**Sec61b Protein transport protein Sec61 subunit beta, Mus musculus (entries 1 to 199 of 398)**

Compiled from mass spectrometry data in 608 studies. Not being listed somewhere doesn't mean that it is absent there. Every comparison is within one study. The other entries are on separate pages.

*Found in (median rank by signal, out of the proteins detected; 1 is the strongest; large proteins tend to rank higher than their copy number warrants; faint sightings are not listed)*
- hepatoma cells [rank 100 of 8600 (1 study)]
- pancreas [rank 83 of 4000 (4 studies, 68 to 280)]
- Paneth cells (Mus musculus with Salmonella enterica) [rank 130 of 4600 (1 study)]
- Paneth cells [rank 140 of 4600 (1 study)]
- mast cells [rank 230 of 6600 (1 study)]
- pancreatic epithelial cells [rank 220 of 5400 (1 study)]
- intestinal epithelial cells [rank 270 of 7300 (1 study)]
- peritoneal macrophages [rank 270 of 6800 (1 study)]
- Neuro-2a cells [rank 240 of 5200 (4 studies, 120 to 740)]
- cancer-associated fibroblasts [rank 260 of 5500 (1 study)]
- prostate [rank 200 of 3100 (2 studies, 160 to 240)]
- intestine [rank 330 of 7800 (2 studies, 260 to 400)]
- MEF cells [rank 270 of 5100 (1 study)]
- J774A.1 cells [rank 310 of 5900 (1 study)]
- gonadal white adipocytes [rank 390 of 7600 (1 study)]
- BMA3.1A7 cells [rank 340 of 5500 (1 study)]
- hepatocytes [rank 290 of 3900 (5 studies, 27 to 2700)]
- pancreatic islets [rank 350 of 5700 (6 studies, 140 to 1800)]
- Hoxb8 progenitor cells [rank 320 of 4800 (1 study)]
- splenic red pulp macrophages [rank 400 of 6400 (1 study)]
- small intestine epithelium [rank 330 of 4200 (2 studies, 93 to 560)]
- primary hepatocytes [rank 360 of 4900 (2 studies, 60 to 660)]
- oocytes [rank 310 of 3600 (5 studies, 270 to 1400)]
- MII oocytes [rank 390 of 5200 (2 studies, 120 to 650)]
- stomach [rank 470 of 7700 (3 studies, 350 to 520)]
- hematopoietic progenitor cells [rank 440 of 6600 (1 study)]
- γδT17 cells [rank 430 of 6100 (1 study)]
- pancreatic cancer cells [rank 460 of 7100 (1 study)]
- macrophages [rank 410 of 5500 (2 studies, 380 to 440)]
- late 2-cell embryo [rank 420 of 5200 (2 studies, 220 to 640)]
- kidney tubules [rank 460 of 6100 (2 studies, 430 to 490)]
- IMG microglial cells [rank 530 of 7700 (2 studies, 510 to 540)]
- liver-recruited macrophages [rank 410 of 4600 (1 study)]
- leukemia stem cells [rank 470 of 6100 (2 studies, 340 to 590)]
- CGR8 cells [rank 470 of 6000 (1 study)]
- mini-oocytes [rank 470 of 6000 (1 study)]
- spinal cord macrophages [rank 570 of 8400 (1 study)]
- superior mesenteric artery [rank 330 of 2400 (1 study)]
- gastric epithelial cells [rank 440 of 4400 (1 study)]
- kidney abscess (Mus musculus with Staphylococcus aureus) [rank 310 of 2100 (1 study)]
- calvarial osteoblasts [rank 470 of 4800 (1 study)]
- marginal zone B cells [rank 470 of 4900 (1 study)]
- splenic marginal zone B cells [rank 480 of 4900 (1 study)]
- RAW264.7 cells [rank 490 of 5100 (4 studies, 320 to 1700)]
- astrocytes [rank 570 of 6200 (1 study)]
- abscess interface (Mus musculus with Staphylococcus aureus) [rank 340 of 2200 (1 study)]
- Hepa 1-6 cells [rank 580 of 6100 (2 studies, 140 to 1000)]
- microglia [rank 590 of 6100 (8 studies, middle half 420 to 830)]
- cultured microglia [rank 660 of 7000 (1 study)]
- late 1-cell embryo [rank 570 of 5200 (2 studies, 170 to 970)]
- cortical GFP-negative cells [rank 500 of 3900 (2 studies, 440 to 550)]
- cecal submucosal edema [rank 360 of 2100 (1 study)]
- cerebral microvessels [rank 390 of 2300 (1 study)]
- cortical neurons [rank 610 of 5500 (5 studies, 270 to 1800)]
- large intestine [rank 710 of 7300 (1 study)]
- RIL-175 cells [rank 360 of 1900 (1 study)]
- colon absorptive progenitor cells [rank 340 of 1600 (1 study)]
- thymus [rank 750 of 7800 (3 studies, 480 to 1800)]
- Hoxb8-derived neutrophils [rank 540 of 3900 (1 study)]
- osteoclasts [rank 510 of 3400 (1 study)]
- neural stem cells [rank 600 of 4000 (3 studies, 430 to 1900)]
- CD8+ T cells [rank 780 of 6500 (14 studies, middle half 600 to 1700)]
- germinal vesicle oocytes [rank 590 of 3800 (2 studies, 570 to 610)]
- inhibitory forebrain neurons [rank 600 of 3800 (1 study)]
- renal proximal tubule cells [rank 440 of 2000 (1 study)]
- paw skin [rank 830 of 6900 (2 studies, 790 to 880)]
- pancreatic cancer organoids [rank 720 of 5100 (1 study)]
- blood myeloid cells [rank 790 of 6000 (1 study)]
- BV-2 cells [rank 800 of 6100 (4 studies, 300 to 1300)]
- embryo [rank 750 of 5400 (2 studies, 490 to 1000)]
- tenocytes [rank 810 of 6200 (1 study)]
- colon crypt stem cells [rank 420 of 1600 (1 study)]
- jejunum [rank 870 of 6700 (2 studies, 690 to 1100)]
- granulosa cells [rank 610 of 3200 (1 study)]
- muscle stem cells [rank 820 of 5900 (2 studies, 730 to 910)]
- liver [rank 760 of 4900 (79 studies, middle half 500 to 1300)]
- colon (Mus musculus with Citrobacter rodentium) [rank 750 of 4700 (1 study)]
- embryonic fibroblasts [rank 820 of 5300 (24 studies, middle half 410 to 1200)]
- neuroblastoma tumor [rank 1000 of 8200 (2 studies, 690 to 1400)]
- back skin [rank 690 of 3600 (1 study)]
- calvaria [rank 780 of 4600 (1 study)]
- colon secretory progenitor cells [rank 390 of 1100 (1 study)]
- bone marrow-derived macrophages (Mus musculus with Mycobacterium avium) [rank 540 of 2100 (1 study)]
- MPC3 cells [rank 590 of 2500 (1 study)]
- dorsal root ganglion [rank 1000 of 7900 (3 studies, 720 to 3100)]
- ileum [rank 710 of 3600 (2 studies, 600 to 820)]
- EpH4 cells [rank 510 of 1800 (1 study)]
- colon enterocytes [rank 470 of 1500 (1 study)]
- C2C12 myotubes [rank 750 of 3700 (4 studies, 180 to 1600)]
- lung [rank 940 of 5800 (17 studies, middle half 630 to 1900)]
- cardiac outflow tract [rank 980 of 6200 (1 study)]
- kidney cortex [rank 520 of 1800 (1 study)]
- bone marrow [rank 990 of 6200 (3 studies, 640 to 1000)]
- kidney glomerulus [rank 1200 of 8800 (1 study)]
- colon [rank 740 of 3400 (11 studies, middle half 550 to 970)]
- embryonic stem cells [rank 920 of 5200 (21 studies, middle half 440 to 1300)]
- metaphase II oocytes [rank 520 of 1600 (1 study)]
- primary myoblasts [rank 920 of 5000 (2 studies, 600 to 1200)]
- tibialis anterior muscle [rank 710 of 3000 (1 study)]
- spleen [rank 1100 of 7000 (10 studies, middle half 690 to 1800)]
- aorta [rank 870 of 4400 (3 studies, 790 to 1700)]
- thoracic aorta [rank 1200 of 7900 (1 study)]
- sublingual gland [rank 830 of 3900 (1 study)]
- intestinal organoids [rank 910 of 4600 (3 studies, 480 to 1300)]
- proximal colon [rank 1100 of 5900 (1 study)]
- GT1-7 cells [rank 830 of 3700 (1 study)]
- forebrain excitatory neurons [rank 940 of 4700 (1 study)]
- forearm bone [rank 1100 of 6400 (1 study)]
- distal colon [rank 1100 of 6000 (1 study)]
- lens [rank 780 of 3200 (1 study)]
- 1-cell embryo [rank 620 of 2000 (2 studies, 530 to 720)]
- anterior presomitic mesoderm [rank 1200 of 7500 (1 study)]
- MIN6 cells [rank 1000 of 5600 (2 studies, 920 to 1200)]
- olfactory bulb [rank 1000 of 5200 (2 studies, 490 to 1500)]
- spermatocytes [rank 1200 of 7000 (1 study)]
- NIH-3T3 cells [rank 950 of 4600 (6 studies, 630 to 1400)]
- gonadal adipose tissue [rank 1100 of 6400 (1 study)]
- tail tendon [rank 680 of 2300 (1 study)]
- posterior presomitic mesoderm [rank 1200 of 7400 (1 study)]
- cardiomyocytes [rank 1100 of 5500 (1 study)]
- subcutaneous white adipose tissue [rank 1100 of 6100 (3 studies, 650 to 1800)]
- somites [rank 1300 of 7500 (1 study)]
- submandibular gland [rank 930 of 3900 (1 study)]
- MutuDC cells [rank 1200 of 6400 (1 study)]
- bone marrow-derived macrophages [rank 910 of 3600 (11 studies, middle half 590 to 1900)]
- pelvis [rank 1200 of 6100 (1 study)]
- brain endothelial cells [rank 1000 of 4300 (5 studies, 400 to 4300)]
- Pfa1 embryonic fibroblasts [rank 670 of 1900 (1 study)]
- glomeruli [rank 1500 of 9700 (1 study)]
- sciatic nerve [rank 1300 of 6700 (4 studies, 740 to 2200)]
- Th2 cells [rank 1300 of 7100 (1 study)]
- femur [rank 1200 of 6200 (1 study)]
- T-cell blasts [rank 1000 of 4100 (1 study)]
- brown adipose tissue [rank 1100 of 4600 (7 studies, 690 to 1300)]
- CD4+ T cells [rank 1300 of 6600 (8 studies, middle half 790 to 1800)]
- Pfa1 cells [rank 1100 of 4100 (1 study)]
- testis [rank 1300 of 5900 (7 studies, 410 to 2400)]
- fibroblasts [rank 1300 of 6400 (2 studies, 1100 to 1600)]
- cerebellum [rank 1300 of 6000 (7 studies, 1100 to 2500)]
- spleen B cells [rank 1300 of 5900 (2 studies, 1200 to 1400)]
- head [rank 1300 of 5800 (1 study)]
- cytotoxic T cells [rank 1300 of 6400 (4 studies, 1100 to 1500)]
- bEnd.3 cells [rank 1200 of 5300 (2 studies, 830 to 1700)]
- blastocyst [rank 1100 of 4300 (4 studies, 830 to 1500)]
- lineage-negative bone marrow cells [rank 1100 of 4000 (1 study)]
- C2C12 cells [rank 1400 of 6100 (2 studies, 910 to 1800)]
- 4-cell embryo [rank 790 of 2000 (3 studies, 730 to 1300)]
- circle of Willis [rank 1100 of 4000 (1 study)]
- adipose tissue [rank 1400 of 6500 (1 study)]
- lacrimal gland [rank 680 of 1500 (1 study)]
- 8-cell embryo [rank 1000 of 3400 (2 studies, 830 to 1300)]
- lymph node fibroblastic reticular cells [rank 940 of 2800 (1 study)]
- activated B cells [rank 1600 of 7800 (2 studies, 1200 to 2000)]
- morula [rank 1000 of 3300 (3 studies, 610 to 1400)]
- colon epithelium (Mus musculus with Citrobacter rodentium) [rank 1500 of 6300 (1 study)]
- bone marrow-derived dendritic cells [rank 930 of 2600 (1 study)]
- retina [rank 1200 of 4500 (11 studies, middle half 960 to 1500)]
- alveolar macrophages [rank 1200 of 4000 (1 study)]
- peritoneal exudate cells [rank 1300 of 4700 (1 study)]
- B cells [rank 1500 of 6000 (1 study)]
- Ba/F3 cells [rank 1400 of 5300 (2 studies, 1300 to 1500)]
- subcutaneous adipose tissue [rank 1500 of 6200 (2 studies, 1100 to 2000)]
- ovary [rank 1600 of 6900 (2 studies, 1300 to 1900)]
- CLU177 cells [rank 1200 of 4100 (1 study)]
- cecum [rank 1300 of 4200 (1 study)]
- small cell lung cancer cells [rank 1500 of 5700 (1 study)]
- LM3 cells [rank 1500 of 5800 (1 study)]
- cortical thymic epithelial cells [rank 1100 of 2900 (1 study)]
- sperm [rank 1300 of 4200 (3 studies, 770 to 1500)]
- round spermatids [rank 1600 of 6100 (2 studies, 1000 to 2100)]
- 3T3-L1 adipocytes [rank 950 of 2200 (1 study)]
- liver sinusoidal endothelial cells [rank 1600 of 6500 (1 study)]
- gastrocnemius muscle [rank 1200 of 3400 (4 studies, 960 to 1600)]
- quadriceps muscle [rank 1300 of 4000 (3 studies, 1200 to 2200)]
- fetal liver HSPCs [rank 1300 of 3800 (1 study)]
- pericytes [rank 1500 of 5000 (1 study)]
- corpus callosum [rank 1400 of 4500 (1 study)]
- spinal cord [rank 1500 of 5300 (2 studies, 1200 to 1800)]
- skeletal muscle [rank 1300 of 3700 (10 studies, middle half 840 to 1800)]
- glomerulus [rank 1300 of 4100 (4 studies, 860 to 1800)]
- triceps brachii muscle [rank 940 of 2000 (1 study)]
- visceral adipose tissue [rank 1700 of 6300 (2 studies, 1000 to 2300)]
- bone marrow-derived dendritic cells (Mus musculus with Murine coronavirus) [rank 1100 of 2600 (1 study)]
- mIMCD-3 cells [rank 1500 of 5100 (2 studies, 1500 to 1600)]
- T cells [rank 1700 of 6100 (3 studies, 1500 to 2300)]
- kidney [rank 1600 of 5200 (21 studies, middle half 1000 to 2100)]
- Th17 cells [rank 1500 of 4600 (2 studies, 1000 to 1900)]
- immortalized macrophages [rank 1300 of 3400 (2 studies, 180 to 2400)]
- brainstem [rank 1500 of 5000 (2 studies, 1200 to 1900)]
- right atrium [rank 1600 of 5500 (2 studies, 1100 to 2200)]
- embryonic cerebral cortex [rank 1700 of 6200 (2 studies, 1600 to 1800)]
- gastruloids [rank 1600 of 5000 (1 study)]
- spinal cord neural stem cells [rank 1600 of 5400 (1 study)]
- hypothalamus [rank 1800 of 6700 (4 studies, 1400 to 2000)]
- midbrain [rank 1600 of 5100 (1 study)]
- blood basophils [rank 1400 of 3700 (1 study)]
- bone marrow monocytes [rank 1500 of 4100 (1 study)]
- 2-cell embryo [rank 1000 of 1800 (2 studies, 650 to 1400)]
- kidney (Mus musculus with Mouse kidney parvovirus) [rank 1100 of 2100 (1 study)]